VIT_04s0023g03520 (Cold shock domain-containing protein 3), Vitis vinifera

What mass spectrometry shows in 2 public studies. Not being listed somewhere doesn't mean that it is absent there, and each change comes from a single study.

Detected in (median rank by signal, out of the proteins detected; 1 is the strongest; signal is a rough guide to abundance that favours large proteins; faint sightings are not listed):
- leaf — #1400 of 2300 (1 study)
- leaf (Vitis vinifera with Grapevine red blotch virus) — #1400 of 2400 (1 study)
- leaf petiole (Vitis vinifera with Grapevine red blotch virus) — #2100 of 4000 (1 study)
- leaf petiole — #2300 of 3900 (1 study)

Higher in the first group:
- veraison vs pre-veraison, in berry mesocarp of Niagara Rosada grapevine: 1.7× (n=3)
- post-veraison vs pre-veraison, in berry mesocarp of Niagara Rosada grapevine: 2.2× (n=3)